Mus musculus Igfbp7 (Insulin-like growth factor-binding protein 7) [Q61581]

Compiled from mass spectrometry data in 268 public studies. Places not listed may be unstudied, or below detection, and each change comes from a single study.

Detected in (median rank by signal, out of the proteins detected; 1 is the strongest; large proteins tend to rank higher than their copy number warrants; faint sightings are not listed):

renal proximal tubule cells; #84 of 2000 (1 study)
urine; #60 of 580 (7 studies, 44 to 150)
thoracic aorta; #360 of 7900 (1 study)
superior mesenteric artery; #270 of 2400 (1 study)
aortic root; #290 of 2400 (1 study)
aorta; #370 of 3600 (5 studies, 160 to 440)
cerebrospinal fluid; #240 of 1500 (6 studies, 150 to 270)
cerebral microvessels; #300 of 2300 (1 study)
kidney glomerulus; #590 of 8800 (1 study)
lymph node fibroblastic reticular cells; #410 of 2800 (1 study)
KP-1 cells; #580 of 3600 (1 study)
CLU177 cells; #650 of 4100 (1 study)
abscess interface (Mus musculus with Staphylococcus aureus); #490 of 2200 (1 study)
podocytes; #820 of 5500 (2 studies, 430 to 1200)
glomeruli; #1200 of 9700 (1 study)
pulmonary artery smooth muscle cells; #570 of 2200 (1 study)
pancreatic cancer cells; #1100 of 7100 (1 study)
aortic arch; #580 of 1900 (2 studies, 430 to 720)
kidney abscess (Mus musculus with Staphylococcus aureus); #620 of 2100 (1 study)
lung; #1100 of 5700 (19 studies, middle half 1000 to 1800)
kidney medullary cells; #990 of 4200 (1 study)
middle cerebral artery; #520 of 1100 (1 study)
pericytes; #1100 of 5000 (1 study)
kidney cortex; #670 of 1800 (1 study)
gonadal adipose tissue; #1300 of 6400 (1 study)
lung fibroblasts; #1400 of 7100 (1 study)
pancreatic ductal adenocarcinoma xenograft (Homo sapiens with Mus musculus); #870 of 2800 (1 study)
Y1 cells; #980 of 3400 (1 study)
pancreatic islets; #1300 of 5500 (7 studies, 25 to 2700)
tenocytes; #1400 of 6200 (1 study)
mIMCD3 cells; #1300 of 5400 (1 study)
small mesenteric artery; #580 of 1100 (1 study)
blood plasma; #680 of 1400 (3 studies, 660 to 850)
lens; #1000 of 3100 (2 studies, 990 to 1000)
glomerulus; #1200 of 4200 (5 studies, 350 to 1200)
kidney; #1400 of 5200 (23 studies, middle half 1100 to 1700)
bronchoalveolar lavage fluid; #640 of 1100 (1 study)
large intestine; #1700 of 7300 (1 study)
mesangial cells; #1200 of 3500 (1 study)
sciatic nerve; #1700 of 6400 (5 studies, 1000 to 2000)
embryonic fibroblasts; #1800 of 6400 (13 studies, middle half 1100 to 3300)
kidney (Mus musculus with Mouse kidney parvovirus); #1100 of 2100 (1 study)
C2C12 myotubes; #1400 of 3800 (3 studies, 1300 to 3100)
ovary; #2000 of 6900 (2 studies, 1600 to 2400)
reprogrammed hepatocytes; #1500 of 3800 (1 study)
iKras PDAC cells; #1800 of 5100 (1 study)
spleen; #2200 of 7800 (8 studies, middle half 1900 to 2700)
jejunum; #2200 of 7600 (2 studies, 2100 to 2200)
mammary xenograft tumor (Homo sapiens with Mus musculus); #2300 of 8100 (1 study)
stomach; #2200 of 7700 (3 studies, 1500 to 2400)
adipose tissue; #2100 of 6500 (1 study)
skeletal muscle; #1900 of 5100 (4 studies, 1300 to 3800)
paw skin; #2200 of 6900 (2 studies, 1700 to 2800)
liver endothelial cells; #1700 of 4100 (1 study)
colon; #2400 of 8200 (4 studies, 1600 to 4200)
kidney tubules; #2100 of 6100 (2 studies, 1900 to 2300)
KPK cells; #1700 of 3700 (1 study)
heart; #1900 of 4700 (18 studies, middle half 1700 to 2700)
pancreatic beta cells; #1500 of 2700 (2 studies, 550 to 2400)
lung tumor; #2000 of 5000 (2 studies, 1600 to 2500)
right atrium; #2100 of 5500 (2 studies, 1900 to 2400)
intestine; #2500 of 7600 (3 studies, 2000 to 4000)
fibroblasts; #2600 of 7900 (1 study)
peripheral nerve; #1600 of 2900 (1 study)
C2C12 cells; #2400 of 6100 (2 studies, 2100 to 2600)
epididymal white adipose tissue; #2300 of 5500 (4 studies, 1900 to 3300)
left atrium; #2200 of 5300 (2 studies, 2100 to 2400)
pancreatic cancer organoids; #2200 of 5100 (1 study)
neuroblastoma tumor; #2800 of 8200 (2 studies, 2200 to 3400)
small intestine; #2400 of 6000 (2 studies, 2000 to 2900)
liver sinusoidal endothelial cells; #2600 of 6500 (1 study)
MEF cells; #2300 of 5100 (1 study)
subcutaneous white adipose tissue; #2500 of 6100 (3 studies, 1200 to 3300)
AML12 cells; #2100 of 4100 (3 studies, 1300 to 2700)
dorsal root ganglion; #3100 of 8800 (2 studies, 2700 to 3500)
splenic red pulp macrophages; #2700 of 6400 (1 study)
small cell lung cancer cells; #2600 of 5700 (1 study)
visceral adipose tissue; #2700 of 6300 (2 studies, 1900 to 3600)
heart left ventricle; #2300 of 4200 (1 study)
circle of Willis; #2200 of 4000 (1 study)
soleus muscle; #2400 of 4600 (2 studies, 2200 to 2600)
muscle; #2100 of 3500 (1 study)
subcutaneous adipose tissue; #2800 of 6200 (2 studies, 2200 to 3500)
cecum; #2400 of 4200 (1 study)
left ventricle; #2600 of 4900 (3 studies, 2000 to 3200)
tendon; #2300 of 3600 (1 study)
diaphragm; #3000 of 6100 (1 study)
forepaw; #2300 of 3500 (1 study)
cardiomyocytes; #2900 of 5500 (1 study)
nucleus pulposus; #2600 of 4300 (1 study)
brain endothelial cells; #3200 of 6400 (2 studies, 2900 to 3400)
brown adipose tissue; #3000 of 5600 (4 studies, 2400 to 3600)
lung neutrophils; #2500 of 3800 (1 study)
cerebral cortex; #3400 of 7000 (1 study)
lung adenocarcinoma cells; #3100 of 5500 (1 study)
microglia; #3200 of 5600 (4 studies, 2500 to 3700)
right ventricle; #3000 of 5000 (2 studies, 2500 to 3400)
liver; #3400 of 6400 (31 studies, middle half 2300 to 3700)
peritoneal macrophages; #3700 of 6800 (1 study)
astrocytes; #3600 of 6200 (1 study)
bone marrow; #3600 of 6200 (1 study)
peritoneal exudate cells; #3200 of 4700 (1 study)
cerebellum; #3700 of 6000 (1 study)
brain; #4000 of 6900 (3 studies, 3800 to 6500)
pancreas; #4300 of 7900 (1 study)
hippocampus; #4100 of 7200 (2 studies, 3500 to 4700)
gonadal white adipocytes; #4300 of 7600 (1 study)
cortical neurons; #4600 of 8600 (1 study)
cultured microglia; #4300 of 7000 (1 study)
blood myeloid cells; #4000 of 6000 (1 study)
testis; #4700 of 8400 (3 studies, 3800 to 4800)
cortical astrocytes; #4300 of 6500 (1 study)
MIN6 cells; #5000 of 8300 (1 study)
NIH-3T3 cells; #4500 of 6800 (1 study)

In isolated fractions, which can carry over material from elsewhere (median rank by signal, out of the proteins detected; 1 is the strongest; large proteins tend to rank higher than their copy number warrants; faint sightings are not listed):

8661 pancreatic cancer cells, culture medium; #3 of 2600 (1 study)
pancreatic cancer cells, culture medium; #4 of 2800 (1 study)
pancreatic cancer cell lines, culture medium; #5 of 650 (1 study)
reprogrammed hepatocytes, culture medium; #10 of 1700 (1 study)
9091 pancreatic cancer cells, culture medium; #41 of 2700 (1 study)
fibroblasts, culture medium; #38 of 1900 (2 studies, 21 to 55)
pancreatic stellate cells, culture medium; #25 of 260 (1 study)
prostate organoids, culture medium; #52 of 310 (1 study)
Renca cells, extracellular vesicles; #87 of 840 (1 study)
C2C12 myotubes, culture medium; #120 of 1200 (1 study)
3T3-J2 fibroblasts, culture medium; #120 of 1100 (1 study)
astrocytes, culture medium; #220 of 3400 (1 study)
brain endothelial cells, culture medium; #220 of 2000 (1 study)
mouse embryonic fibroblasts, extracellular vesicles; #110 of 380 (1 study)
blood serum, depleted of abundant proteins; #240 of 1700 (2 studies, 170 to 310)
iKras PDAC cells, RNA-bound proteins (OOPS interface); #340 of 2200 (1 study)
lung, nuclear extract; #680 of 7400 (1 study)
kidney, nuclear extract; #680 of 7200 (1 study)
gonadal white adipocytes, culture medium; #730 of 6900 (1 study)
cortical cultures, culture medium; #450 of 2500 (1 study)
pancreas, extracellular matrix-enriched fraction; #320 of 1200 (1 study)
iKras PDAC cells, OOPS organic phase; #500 of 2600 (1 study)
lung, extracellular vesicles; #560 of 2600 (1 study)
brain microvessels, microvascular fragments; #2300 of 9100 (1 study)

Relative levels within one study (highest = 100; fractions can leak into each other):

kidney 100, lung 57
kidney 100, liver 43, brain 22
kidney 100, lung 80, subcutaneous white adipose tissue 60, gonadal adipose tissue 46, down to brain 10
sciatic nerve 100, paw skin 44, dorsal root ganglion 34, dorsal spinal cord 8
fractions of 4T1 cells: motile vesicles 100, blebbisomes 41, 2800 g pellet 40, small extracellular vesicles 28, down to large extracellular vesicles 25

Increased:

low-quality vs standard-quality feeder layer, medium at 6 h — conditioned medium of lethally irradiated mouse 3T3-J2 fibroblast feeder cells — 4.9-fold (n=3)
low-quality vs standard-quality feeder layer, medium at 16 h — conditioned medium of lethally irradiated mouse 3T3-J2 fibroblast feeder cells — 4-fold (n=3)
Compound 27 Elovl1 inhibitor (5 days) vs vehicle — cytoplasmic fraction of bone marrow cells from INR leukemic mice co-cultured with bone marrow endothelial cells — 1.9-fold (n=3)
Compound 27 Elovl1 inhibitor (7 days) vs vehicle — membrane fraction of bone marrow cells from INR leukemic mice co-cultured with bone marrow endothelial cells — 3.3-fold (n=3)
Ctage5/Mea6 conditional knockout vs wild type — brain of P14 mice — 2.4-fold (n=3)
T-cadherin siRNA vs control siRNA — C2C12 mouse myotubes — 1.6-fold (n=4)
insulin (10 nM, 6 h) vs untreated — conditioned serum-free medium of differentiated C2C12 myotubes — 1.9-fold (n=5)
sorafenib vs DMSO — C2C12 mouse myotubes — 2-fold (n=3)
Acly shRNA knockdown vs control — mouse C3H10T1/2 cells — 2.7-fold (n=3)
DSS-induced colitis vs healthy control — colon of adult C57BL/6 mice — 2-fold (n=2)
DSS colitis day 80 vs healthy — decellularized extracellular matrix of colon from mice — 2.3-fold (n=5)
Beng50 vs untreated, wild-type cells — cultured mouse cells with wild-type ZNG1 — quantified only in WT Beng50 (n=4)
ZNG1 mutant vs wild type, both with Beng50 — cultured mouse cells with mutant ZNG1 vs cultured mouse cells with wild-type ZNG1 — 1.6-fold (n=4)
treated vs untreated — distal colon of mice — 3.8-fold (n=8)
CYLD-deficient vs wild-type, day 3 of reprogramming — mouse embryonic fibroblasts and early iPSC colonies during reprogramming with Yamanaka factors — 3.6-fold (n=3)
Elp3 knockout vs control, both with 50 nM rapamycin — mouse EPP2 pancreatic cancer cells with doxycycline-induced Cas9 — 2.8-fold (n=5)
Bud23 knockout (Mck-Cre) vs Cre-negative littermate control — hearts of 26-day-old Bud23 fl/fl mice — quantified only in Bud23 knockout (n=3)
heterozygous Chchd10 mutant knock-in vs wild type — heart tissue of mice — 2.3-fold (n=4)
cardiac-specific Cox10 knockout vs wild type — heart of young mice — 2.3-fold (n=5)
AAV wild-type Rbm20 vs PBS, in wild-type mice — hearts of mice — 1.9-fold (n=4)
Taz knockout vs wild type, both on regular chow — heart of mice fed regular chow or nicotinamide riboside chow — 2.3-fold (n=6)
TGFB1 vs untreated, in wild-type hepatocytes — conditioned medium (secretome) of cultured wild-type mouse hepatocytes — 3-fold (n=4)
unilateral ureteral obstruction vs sham operation — kidney of adult mice — 69-fold (n=5)
anti-THSD7A IgG vs control IgG, in wild-type mice — isolated glomeruli of mice — 1.6-fold (n=7)
postnatal day 30 vs postnatal day 1, wild type — whole lenses of postnatal day 30 C57BL/6J mice vs whole lenses of postnatal day 1 C57BL/6J mice — 1.4-fold (n=3)
CDAHFD vs regular chow — liver of mice — 1.5-fold (n=6)
CCl4 vs olive oil control — liver of male C57BL/6 mice — 2.2-fold (n=3)
hepatocyte Tsc1 knockout with RagA GTP vs wild type — livers of adult female mice after 24 h fasting — 1.5-fold (n=4)
hepatocyte-specific Atg7 knockout vs control — cytoplasmic fraction of livers from 3-month-old C57BL/6 mice — 3.5-fold
C26 tumour-bearing cachexia vs PBS control, both vehicle-treated — liver of adult male CD2F1 mice — 1.5-fold (n=4)
bleomycin vs saline, in Vcan heterozygous mice — lung tissue of mice — 1.7-fold (n=3)
450 mOsm/l medium vs 350 mOsm/l control, both at 37 °C — quiescent primary lung fibroblasts from mice, grown to confluence in culture — 1.3-fold (n=2)
GCN2iB vs DMSO, in normal arginine medium — mouse MBEC4 brain microvascular endothelial cells — 2.1-fold (n=3)
osmotic stress (sucrose 450 mosm/L, 24 h) vs control medium, both mock transfected — mouse embryonic fibroblast (MEF) cells — 11-fold (n=5)
osmotic stress (sucrose 450 mosm/L, 24 h) vs control medium, both Bpgm knockdown — mouse embryonic fibroblast (MEF) cells — 12-fold (n=5)
cerulein-induced acute pancreatitis vs sham — pancreas of mice — 2-fold (n=6)
treated vs untreated — proximal colon of mice — 3.2-fold (n=8)
Pkp2 conditional knockout vs control — right ventricle of mice — 1.7-fold (n=5)
high-fat diet, L-NAME and chronic hypoxia vs standard chow diet — right ventricle of adult mice — 2.2-fold (n=4)
chronic hypoxia vs standard chow diet (normoxia) — right ventricle of adult mice — 1.8-fold (n=4)
chronic hypoxia added to high-fat diet and L-NAME vs high-fat diet and L-NAME alone — right ventricle of adult mice — 2-fold (n=5)
smooth muscle-specific LRP1 knockout vs wild type — superior mesenteric artery of 14-week-old mice — 4.7-fold (n=4)

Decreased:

trametinib plus nintedanib (3 days) vs untreated — secreted proteins in concentrated culture supernatant of mouse 9091 pancreatic cancer cells — 1.5-fold (n=3)
oxaliplatin (50 uM, 48 h) vs vehicle — cultured dorsal root ganglion explants of adult wild-type mice — 3.4-fold (n=4)
oxaliplatin (25 uM, 48 h) vs vehicle — cultured dorsal root ganglion explants of adult wild-type mice — 3.5-fold (n=4)
day 3 vs day 0 of reprogramming, wild-type — mouse embryonic fibroblasts and early iPSC colonies during reprogramming with Yamanaka factors — 6.8-fold (n=3)
day 3 vs day 0 of reprogramming, CYLD-deficient — mouse embryonic fibroblasts and early iPSC colonies during reprogramming with Yamanaka factors — 3.1-fold (n=3)
200 nM halofuginone (5 h) vs untreated, in eIF2α A/A cells — mouse embryonic fibroblasts with non-phosphorylatable eIF2α (S51A, A/A) — 3.3-fold (n=2)
Dmxl1 and Dmxl2 double knockout vs control sgRNA — conditioned Opti-MEM medium (secretome) of doxycycline-induced Cas9 mouse embryonic fibroblasts — 3.4-fold (n=5)
medium from Atg7 knockout adipocytes vs medium from wild type adipocytes, both on high-fat diet — medium conditioned for 24 h by gonadal white adipose tissue adipocytes from high-fat-diet-fed mice — 5.5-fold (n=4)
Foxn1 overexpression vs GFP control, both in hypoxia — cultured mouse keratinocytes co-cultured with dermal fibroblasts — 1.5-fold
ethanol vs untreated, in wild-type cells — mouse kidney medullary (KM) cells — 2.4-fold (n=3)
Slc33a1 knockout with empty vector vs Slc33a1 cDNA add-back — Slc33a1 knockout KPK mouse lung cancer cells — 1.3-fold (n=3)
NPLC0393 vs no NPLC0393, both with CCl4 — liver of male C57BL/6 mice — 1.7-fold (n=3)
lanifibranor (30 mg/kg, 21 days) vs vehicle — liver of female Lal-/- (lysosomal acid lipase-deficient) mice — 2.1-fold (n=4)
APP NL-G-F knock-in vs wild type, 12 months old — CD11b-positive microglia isolated from cerebrum of mice — 2.1-fold (n=3)
BB94 vs DMSO — conditioned medium of cultured pancreatic cancer cells derived from KPCP mouse tumors — 1.5-fold (n=3)
siRNA knockdown vs negative control siRNA — cultured NG2-positive pericytes from mouse skin — 2.1-fold (n=3)
24 h 2D culture of primary hepatocytes vs whole liver — primary hepatocytes isolated from liver of adult male C57BL/6NTac mice and 2D-cultured vs liver of adult male C57BL/6NTac mice — quantified only in Liver (n=8)

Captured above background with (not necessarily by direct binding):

LysoTag lysosome IP vs mock IP, VPS35 D620N — anti-HA pull-downs from immortalized mouse embryonic fibroblasts — 9.1-fold (n=6)
LysoTag lysosome IP vs mock IP — anti-HA pull-downs from homozygous VPS35 D620N knock-in mouse embryonic fibroblasts — 5.7-fold (n=6)

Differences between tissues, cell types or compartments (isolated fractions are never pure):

MoVes vs small EVs — extracellular vesicles from mouse 4T1 breast cancer cells — 4-fold higher (n=3)
MoVes vs large EVs — extracellular vesicles from mouse 4T1 breast cancer cells — 3.4-fold higher (n=3)
brain capillary fraction vs whole brain lysate — Mus musculus — 7.3-fold higher (n=4)
FnBPA5-positive vs FnBPA5-negative regions — Salmonella-infected cecal mucosa of adult C57BL/6 mice, laser-capture microdissected, day 3 after infection — 3-fold higher (n=4)
dorsal spinal cord vs dorsal root ganglia — Mus musculus — 4.3-fold lower (n=6)
kidney vs brain — Mus musculus — 4.6-fold higher (n=2)
kidney vs liver, ZT4 — Mus musculus nuclear extract — 7.9-fold higher (n=3)
kidney vs liver, ZT7 — Mus musculus nuclear extract — 11-fold higher (n=3)
kidney vs liver, ZT10 — Mus musculus nuclear extract — 3.5-fold higher (n=3)
liver vs brain — Mus musculus — 2-fold higher (n=2)
lung vs kidney — Mus musculus — 2-fold lower (n=3)
lung vs liver, ZT7 — Mus musculus nuclear extract — 13-fold higher (n=3)
lung vs liver, ZT10 — Mus musculus nuclear extract — 8-fold higher (n=3)